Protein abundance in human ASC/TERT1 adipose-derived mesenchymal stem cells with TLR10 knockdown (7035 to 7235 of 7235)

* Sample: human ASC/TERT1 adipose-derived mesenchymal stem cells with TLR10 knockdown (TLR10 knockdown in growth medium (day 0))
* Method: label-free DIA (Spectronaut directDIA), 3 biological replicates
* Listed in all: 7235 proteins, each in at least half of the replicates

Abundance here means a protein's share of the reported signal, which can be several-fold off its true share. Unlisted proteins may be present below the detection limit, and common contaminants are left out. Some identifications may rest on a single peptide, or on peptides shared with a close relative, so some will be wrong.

* RGL1 (Ral guanine nucleotide dissociation stimulator-like 1) | 1.2 ppm, detected in 2 of 3
* SLC19A1 (Reduced folate transporter) | 1.2 ppm
* CLU (Clusterin) | 1.2 ppm, detected in 2 of 3
* FRA10AC1 (Protein FRA10AC1) | 1.2 ppm, detected in 2 of 3
* BRPF1 (Peregrin) | 1.2 ppm
* COQ8B (Atypical kinase COQ8B, mitochondrial) | 1.2 ppm, detected in 2 of 3
* ROGDI (Protein rogdi homolog) | 1.2 ppm, detected in 2 of 3
* PGAP1 (GPI inositol-deacylase) | 1.2 ppm, detected in 2 of 3
* NCAM2 (Neural cell adhesion molecule 2) | 1.2 ppm, detected in 2 of 3
* PLPP7 (Inactive phospholipid phosphatase 7) | 1.2 ppm, detected in 2 of 3
* F2R (Proteinase-activated receptor 1) | 1.2 ppm, detected in 2 of 3
* TP53INP2 (Tumor protein p53-inducible nuclear protein 2) | 1.2 ppm
* CDH13 (Cadherin-13) | 1.2 ppm
* DIPK1A (Divergent protein kinase domain 1A) | 1.2 ppm, detected in 2 of 3
* NINJ1 (Ninjurin-1) | 1.2 ppm
* NRDE2 (Nuclear exosome regulator NRDE2) | 1.2 ppm
* MT-CYB (Cytochrome b) | 1.2 ppm, detected in 2 of 3
* MRAS (Ras-related protein M-Ras) | 1.2 ppm, detected in 2 of 3
* KIF23 (Kinesin-like protein KIF23) | 1.2 ppm
* PKIA (cAMP-dependent protein kinase inhibitor alpha) | 1.1 ppm
* ERCC8 (DNA excision repair protein ERCC-8) | 1.1 ppm
* PTPRJ (Receptor-type tyrosine-protein phosphatase eta) | 1.1 ppm, detected in 2 of 3
* SERGEF (Secretion-regulating guanine nucleotide exchange factor) | 1.1 ppm, detected in 2 of 3
* TRAF3IP1 (TRAF3-interacting protein 1) | 1.1 ppm, detected in 2 of 3
* BAP1 (Ubiquitin carboxyl-terminal hydrolase BAP1) | 1.1 ppm
* ZCCHC7 (Zinc finger CCHC domain-containing protein 7) | 1.1 ppm, detected in 2 of 3
* TARBP1 (tRNA (guanosine(18)-2'-O)-methyltransferase TARBP1) | 1.1 ppm
* GTF2H3 (General transcription factor IIH subunit 3) | 1.1 ppm, detected in 2 of 3
* ZNF217 (Zinc finger protein 217) | 1.1 ppm, detected in 2 of 3
* GDF9 (Growth/differentiation factor 9) | 1.1 ppm
* FAM219A (Protein FAM219A) | 1.1 ppm
* MTNAP1 (Mitochondrial nucleoid-associated protein 1) | 1.1 ppm, detected in 2 of 3
* STRADB (STE20-related kinase adapter protein beta) | 1.1 ppm
* SAMD4A (Protein Smaug homolog 1) | 1.1 ppm, detected in 2 of 3
* HERC1 (Probable E3 ubiquitin-protein ligase HERC1) | 1.1 ppm, detected in 2 of 3
* TNRC6A (Trinucleotide repeat-containing gene 6A protein) | 1.1 ppm, detected in 2 of 3
* PKLR (Pyruvate kinase PKLR) | 1.1 ppm, detected in 2 of 3
* LFNG/RFNG (Beta-1,3-N-acetylglucosaminyltransferase lunatic fringe) | 1.1 ppm
* SHROOM3 (Protein Shroom3) | 1.1 ppm, detected in 2 of 3
* SLC25A27 (Mitochondrial uncoupling protein 4) | 1.1 ppm, detected in 2 of 3
* NID1 (Nidogen-1) | 1.1 ppm, detected in 2 of 3
* TIMM23 (Mitochondrial import inner membrane translocase subunit Tim23) | 1.1 ppm, detected in 2 of 3
* CRCP (DNA-directed RNA polymerase III subunit RPC9) | 1.1 ppm
* OFD1 (Centriole and centriolar satellite protein OFD1) | 1.1 ppm, detected in 2 of 3
* NAV3 (Neuron navigator 3) | 1.1 ppm
* PCSK7 (Proprotein convertase subtilisin/kexin type 7) | 1.1 ppm, detected in 2 of 3
* NCBP2AS2 (Protein NCBP2AS2) | 1.1 ppm, detected in 2 of 3
* ZFAND5 (AN1-type zinc finger protein 5) | 1.1 ppm
* TAF9B (Transcription initiation factor TFIID subunit 9B) | 1 ppm, detected in 2 of 3
* RNF150 (RING finger protein 150) | 1 ppm
* ZFY/ZFX (Zinc finger Y-chromosomal protein) | 1 ppm
* VPS13B (Intermembrane lipid transfer protein VPS13B) | 1 ppm, detected in 2 of 3
* CCDC97 (Coiled-coil domain-containing protein 97) | 1 ppm
* KDELR2 (ER lumen protein-retaining receptor 2) | 1 ppm
* NLRP1 (NACHT, LRR and PYD domains-containing protein 1) | 1 ppm
* AGGF1 (Angiogenic factor with G patch and FHA domains 1) | 1 ppm
* STK40 (Serine/threonine-protein kinase 40) | 1 ppm, detected in 2 of 3
* SV2A (Synaptic vesicle glycoprotein 2A) | 1 ppm, detected in 2 of 3
* SULT1A3/SULT1A4 (Sulfotransferase 1A3) | 1 ppm
* HILPDA (Hypoxia-inducible lipid droplet-associated protein) | 1 ppm, detected in 2 of 3
* MED28 (Mediator of RNA polymerase II transcription subunit 28) | 1 ppm, detected in 2 of 3
* JAKMIP3 (Janus kinase and microtubule-interacting protein 3) | 1 ppm, detected in 2 of 3
* CNEP1R1 (Nuclear envelope phosphatase-regulatory subunit 1) | 1 ppm
* USP20 (Ubiquitin carboxyl-terminal hydrolase 20) | 1 ppm, detected in 2 of 3
* ORC2 (Origin recognition complex subunit 2) | 1 ppm
* TBC1D1 (TBC1 domain family member 1) | 1 ppm
* ARMC3 (Armadillo repeat-containing protein 3) | 1 ppm, detected in 2 of 3
* TANGO6 (Transport and Golgi organization protein 6 homolog) | 0.99 ppm
* ZMYND11 (Zinc finger MYND domain-containing protein 11) | 0.99 ppm
* CHST7 (Carbohydrate sulfotransferase 7) | 0.99 ppm
* DIAPH3 (Protein diaphanous homolog 3) | 0.99 ppm, detected in 2 of 3
* MCMDC2 (Minichromosome maintenance domain-containing protein 2) | 0.99 ppm, detected in 2 of 3
* DNAL1 (Dynein axonemal light chain 1) | 0.98 ppm, detected in 2 of 3
* ZBTB45/ZBTB20 (Zinc finger and BTB domain-containing protein 45) | 0.98 ppm, detected in 2 of 3
* TFPI2 (Tissue factor pathway inhibitor 2) | 0.97 ppm
* YEATS4 (YEATS domain-containing protein 4) | 0.96 ppm, detected in 2 of 3
* MON1A (Vacuolar fusion protein MON1 homolog A) | 0.96 ppm, detected in 2 of 3
* ABCA6 (ATP-binding cassette sub-family A member 6) | 0.95 ppm
* CTDSPL (CTD small phosphatase-like protein) | 0.94 ppm, detected in 2 of 3
* TMEM94 (Transmembrane protein 94) | 0.94 ppm, detected in 2 of 3
* IFI30 (Gamma-interferon-inducible lysosomal thiol reductase) | 0.93 ppm
* RNF41 (E3 ubiquitin-protein ligase NRDP1) | 0.92 ppm
* CFAP74 (Cilia- and flagella-associated protein 74) | 0.92 ppm, detected in 2 of 3
* ALAS1 (5-aminolevulinate synthase, non-specific, mitochondrial) | 0.91 ppm, detected in 2 of 3
* TUBGCP5 (Gamma-tubulin complex component 5) | 0.91 ppm, detected in 2 of 3
* FHIP1B (FHF complex subunit HOOK-interacting protein 1B) | 0.91 ppm, detected in 2 of 3
* ZNF668 (Zinc finger protein 668) | 0.91 ppm
* STS (Steryl-sulfatase) | 0.91 ppm, detected in 2 of 3
* HKDC1 (Hexokinase HKDC1) | 0.91 ppm, detected in 2 of 3
* RDH10 (Retinol dehydrogenase 10) | 0.9 ppm, detected in 2 of 3
* ZNF827 (Zinc finger protein 827) | 0.9 ppm, detected in 2 of 3
* ZNF568 (Zinc finger protein 568) | 0.9 ppm
* LGI3 (Leucine-rich repeat LGI family member 3) | 0.89 ppm
* KBTBD6/KBTBD7 (Kelch repeat and BTB domain-containing protein 6) | 0.89 ppm
* ZNF740 (Zinc finger protein 740) | 0.88 ppm, detected in 2 of 3
* WBP1L (WW domain binding protein 1-like) | 0.87 ppm
* CGRRF1 (Cell growth regulator with RING finger domain protein 1) | 0.87 ppm, detected in 2 of 3
* CEP55 (Centrosomal protein of 55 kDa) | 0.87 ppm, detected in 2 of 3
* USP33 (Ubiquitin carboxyl-terminal hydrolase 33) | 0.85 ppm, detected in 2 of 3
* PAPOLG (Poly(A) polymerase gamma) | 0.84 ppm, detected in 2 of 3
* CCDC8 (Coiled-coil domain-containing protein 8) | 0.84 ppm
* SIPA1L3 (Signal-induced proliferation-associated 1-like protein 3) | 0.84 ppm, detected in 2 of 3
* VHL (von Hippel-Lindau disease tumor suppressor) | 0.84 ppm, detected in 2 of 3
* LAGE3 (EKC/KEOPS complex subunit LAGE3) | 0.83 ppm
* EDEM1 (ER degradation-enhancing alpha-mannosidase-like protein 1) | 0.83 ppm, detected in 2 of 3
* LINC02872 (Uncharacterized protein encoded by LINC02872) | 0.82 ppm, detected in 2 of 3
* GOLGA6B (Golgin subfamily A member 6B) | 0.82 ppm
* VWA5A (von Willebrand factor A domain-containing protein 5A) | 0.81 ppm, detected in 2 of 3
* BANP (Protein BANP) | 0.8 ppm, detected in 2 of 3
* PLA2G4B (Cytosolic phospholipase A2 beta) | 0.8 ppm, detected in 2 of 3
* HAUS7 (HAUS augmin-like complex subunit 7) | 0.79 ppm, detected in 2 of 3
* ANK1 (Ankyrin-1) | 0.79 ppm, detected in 2 of 3
* BBIP1 (BBSome-interacting protein 1) | 0.79 ppm, detected in 2 of 3
* ZNF521 (Zinc finger protein 521) | 0.78 ppm
* FUT3/FUT6/FUT5 (3-galactosyl-N-acetylglucosaminide 4-alpha-L-fucosyltransferase FUT3) | 0.77 ppm, detected in 2 of 3
* MINDY2 (Ubiquitin carboxyl-terminal hydrolase MINDY-2) | 0.77 ppm
* BMPR2 (Bone morphogenetic protein receptor type-2) | 0.77 ppm, detected in 2 of 3
* CEP112 (Centrosomal protein of 112 kDa) | 0.76 ppm
* GIMAP4 (GTPase IMAP family member 4) | 0.76 ppm, detected in 2 of 3
* INHBA (Inhibin beta A chain) | 0.75 ppm
* AKTIP (AKT-interacting protein) | 0.75 ppm, detected in 2 of 3
* F11R (Junctional adhesion molecule A) | 0.74 ppm, detected in 2 of 3
* EDRF1 (Erythroid differentiation-related factor 1) | 0.72 ppm
* CEP68 (Centrosomal protein of 68 kDa) | 0.72 ppm, detected in 2 of 3
* COL11A1 (Collagen alpha-1(XI) chain) | 0.71 ppm, detected in 2 of 3
* CELSR2 (Cadherin EGF LAG seven-pass G-type receptor 2) | 0.71 ppm, detected in 2 of 3
* CCDC9B (Coiled-coil domain-containing protein 9B) | 0.71 ppm, detected in 2 of 3
* CHSY3 (Chondroitin sulfate synthase 3) | 0.69 ppm, detected in 2 of 3
* NAPB (Beta-soluble NSF attachment protein) | 0.69 ppm, detected in 2 of 3
* CTDSP1 (Carboxy-terminal domain RNA polymerase II polypeptide A small phosphatase 1) | 0.68 ppm, detected in 2 of 3
* SLC6A15 (Sodium-dependent neutral amino acid transporter B(0)AT2) | 0.68 ppm, detected in 2 of 3
* RNF17 (RING finger protein 17) | 0.67 ppm, detected in 2 of 3
* FBXL7 (F-box/LRR-repeat protein 7) | 0.67 ppm, detected in 2 of 3
* PEDS1 (Plasmanylethanolamine desaturase 1) | 0.67 ppm, detected in 2 of 3
* BAZ1A (Bromodomain adjacent to zinc finger domain protein 1A) | 0.66 ppm, detected in 2 of 3
* ODAD2 (Outer dynein arm-docking complex subunit 2) | 0.65 ppm, detected in 2 of 3
* ARSK (Arylsulfatase K) | 0.65 ppm, detected in 2 of 3
* S1PR2 (Sphingosine 1-phosphate receptor 2) | 0.63 ppm, detected in 2 of 3
* FOSL2 (Fos-related antigen 2) | 0.62 ppm, detected in 2 of 3
* SPTBN2 (Spectrin beta chain, non-erythrocytic 2) | 0.61 ppm, detected in 2 of 3
* TNXB (Tenascin-X) | 0.61 ppm, detected in 2 of 3
* CASP9 (Caspase-9) | 0.6 ppm
* PHF10 (PHD finger protein 10) | 0.6 ppm, detected in 2 of 3
* CAND2 (Cullin-associated NEDD8-dissociated protein 2) | 0.59 ppm, detected in 2 of 3
* GMPR (GMP reductase 1) | 0.59 ppm, detected in 2 of 3
* GTF3A (Transcription factor IIIA) | 0.57 ppm, detected in 2 of 3
* ZNF587B (Zinc finger protein 587B) | 0.56 ppm, detected in 2 of 3
* MICA (MHC class I polypeptide-related sequence A) | 0.55 ppm, detected in 2 of 3
* KATNAL1 (Katanin p60 ATPase-containing subunit A-like 1) | 0.55 ppm, detected in 2 of 3
* HMGXB4 (HMG domain-containing protein 4) | 0.55 ppm
* ARMCX4 (Armadillo repeat-containing X-linked protein 4) | 0.52 ppm, detected in 2 of 3
* LTBP4 (Latent-transforming growth factor beta-binding protein 4) | 0.52 ppm
* MYO1G (Unconventional myosin-Ig) | 0.52 ppm, detected in 2 of 3
* ZNF574 (Zinc finger protein 574) | 0.51 ppm, detected in 2 of 3
* STC2 (Stanniocalcin-2) | 0.5 ppm, detected in 2 of 3
* MYOT (Myotilin) | 0.49 ppm, detected in 2 of 3
* GLCE (D-glucuronyl C5-epimerase) | 0.47 ppm
* BLTP3A (Bridge-like lipid transfer protein family member 3A) | 0.47 ppm, detected in 2 of 3
* MARCHF6 (E3 ubiquitin-protein ligase MARCHF6) | 0.47 ppm
* GPX7 (Glutathione peroxidase 7) | 0.47 ppm, detected in 2 of 3
* ANKRD40 (Ankyrin repeat domain-containing protein 40) | 0.45 ppm, detected in 2 of 3
* SMURF2 (E3 ubiquitin-protein ligase SMURF2) | 0.45 ppm, detected in 2 of 3
* SLC37A4 (Glucose-6-phosphate exchanger SLC37A4) | 0.45 ppm, detected in 2 of 3
* MAP3K13 (Mitogen-activated protein kinase kinase kinase 13) | 0.43 ppm, detected in 2 of 3
* FBXO43 (F-box only protein 43) | 0.43 ppm, detected in 2 of 3
* SHCBP1 (SHC SH2 domain-binding protein 1) | 0.42 ppm, detected in 2 of 3
* SZT2 (KICSTOR complex protein SZT2) | 0.42 ppm
* SPSB3 (SPRY domain-containing SOCS box protein 3) | 0.42 ppm
* SAMD10 (Sterile alpha motif domain-containing protein 10) | 0.41 ppm, detected in 2 of 3
* PCGF1 (Polycomb group RING finger protein 1) | 0.41 ppm, detected in 2 of 3
* DALRD3 (DALR anticodon-binding domain-containing protein 3) | 0.41 ppm, detected in 2 of 3
* ABLIM1 (Actin-binding LIM protein 1) | 0.4 ppm, detected in 2 of 3
* RFX4 (Transcription factor RFX4) | 0.38 ppm, detected in 2 of 3
* POF1B (Protein POF1B) | 0.35 ppm, detected in 2 of 3
* TNFRSF10A (Tumor necrosis factor receptor superfamily member 10A) | 0.34 ppm
* LDHAL6A (L-lactate dehydrogenase A-like 6A) | 0.32 ppm, detected in 2 of 3
* CCDC32 (Coiled-coil domain-containing protein 32) | 0.3 ppm, detected in 2 of 3
* DNAJC24 (DnaJ homolog subfamily C member 24) | 0.29 ppm, detected in 2 of 3
* NLRP10 (NACHT, LRR and PYD domains-containing protein 10) | 0.29 ppm, detected in 2 of 3
* PCBP4 (Poly(rC)-binding protein 4) | 0.28 ppm, detected in 2 of 3
* USP6NL (USP6 N-terminal-like protein) | 0.26 ppm, detected in 2 of 3
* RFK (Riboflavin kinase) | 0.26 ppm, detected in 2 of 3
* GPR176 (G-protein coupled receptor 176) | 0.25 ppm, detected in 2 of 3
* RRP36 (Ribosomal RNA processing protein 36 homolog) | 0.25 ppm
* ZNF277 (Zinc finger protein 277) | 0.19 ppm, detected in 2 of 3
* GDPGP1 (GDP-D-glucose phosphorylase 1) | 0.15 ppm, detected in 2 of 3
* PKP4 (Plakophilin-4) | 0.13 ppm
* SLC66A2 (Solute carrier family 66 member 2) | 0.096 ppm, detected in 2 of 3
* CFAP418 (Cilia- and flagella-associated protein 418) | 0.088 ppm, detected in 2 of 3
* CILP (Cartilage intermediate layer protein 1) | 0.088 ppm, detected in 2 of 3
* CHRNE (Acetylcholine receptor subunit epsilon) | 0.078 ppm, detected in 2 of 3
* PRDM7 (Histone-lysine N-methyltransferase PRDM7) | 0.066 ppm
* SLC25A25 (Mitochondrial adenyl nucleotide antiporter SLC25A25) | 0.059 ppm, detected in 2 of 3
* EFNA1 (Ephrin-A1) | 0.0075 ppm, detected in 2 of 3
* ETNK1 (Ethanolamine kinase 1) | 0.0033 ppm
* ERVK-7/ERVK-8 (Endogenous retrovirus group K member 7 Env polyprotein) | 0.0022 ppm, detected in 2 of 3
* GMFG (Glia maturation factor gamma) | 0.002 ppm, detected in 2 of 3
* GTF3C6 (General transcription factor 3C polypeptide 6) | 0.0015 ppm, detected in 2 of 3
* ST18 (Suppression of tumorigenicity 18 protein) | 0.0013 ppm, detected in 2 of 3
* NXPE2 (NXPE family member 2) | 0.0013 ppm, detected in 2 of 3
* TAF8 (Transcription initiation factor TFIID subunit 8) | 0.0011 ppm, detected in 2 of 3